== Beta-galactosidase (GLB1) in Sus scrofa ==

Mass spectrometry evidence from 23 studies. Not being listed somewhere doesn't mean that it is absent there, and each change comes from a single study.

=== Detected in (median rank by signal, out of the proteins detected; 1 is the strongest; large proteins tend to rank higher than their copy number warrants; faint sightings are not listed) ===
- pituitary gland; no. 550 of 6400 (1 study)
- anterior pituitary cells; no. 1200 of 6400 (1 study)
- lung; no. 1200 of 6100 (1 study)
- IPEC-J2 cells; no. 780 of 2000 (1 study)
- pancreatic ductal organoids; no. 1600 of 8300 (1 study)
- IPEC-J2 cells (Sus scrofa with Salmonella enterica); no. 860 of 2100 (1 study)
- kidney; no. 1200 of 3300 (1 study)
- endometrium; no. 1500 of 5100 (1 study)
- lung upper lobe; no. 1300 of 2900 (1 study)
- lung lower lobe; no. 1400 of 3200 (1 study)
- heart; no. 1200 of 2400 (1 study)
- vocal fold; no. 1000 of 1600 (1 study)
- lung; no. 1900 of 4600 (1 study)
- liver; no. 2100 of 5600 (1 study)
- sperm; no. 1200 of 1800 (1 study)
- heart left ventricle; no. 1700 of 3500 (1 study)
- fermented sausage (Sus scrofa with Lactococcus lactis); no. 1300 of 1900 (1 study)
- pancreas; no. 2600 of 6500 (2 studies, 1900 to 3300)
- airway leukocytes; no. 1600 of 2400 (1 study)
- left atrium; no. 2400 of 5200 (1 study)
- stomach pylorus; no. 1900 of 3000 (1 study)
- cecum; no. 2000 of 3500 (1 study)
- right atrium; no. 2500 of 5200 (1 study)
- granulosa cells; no. 2100 of 3700 (2 studies, 1900 to 2400)
- longissimus dorsi muscle; no. 2800 of 5100 (1 study)
- proximal colon; no. 2300 of 3500 (1 study)
- duodenum; no. 2400 of 3500 (1 study)

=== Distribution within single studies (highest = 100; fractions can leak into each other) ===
- right atrium 100, left atrium 95, right ventricle 11, left ventricle 9

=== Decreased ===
- 6 months vs 0 months old, large-body Lijiang pigs — longissimus dorsi muscle of large-body Lijiang pigs — 2.4-fold (n=3)
- 6 months vs 0 months old, small-body Lijiang pigs — longissimus dorsi muscle of small-body Lijiang pigs — 1.8-fold (n=3)

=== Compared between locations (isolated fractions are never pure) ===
- left atrium vs left ventricle — heart tissue biopsies of pigs — 10-fold higher (n=3)
- right atrium vs right ventricle — heart tissue biopsies of pigs — 8.8-fold higher (n=3)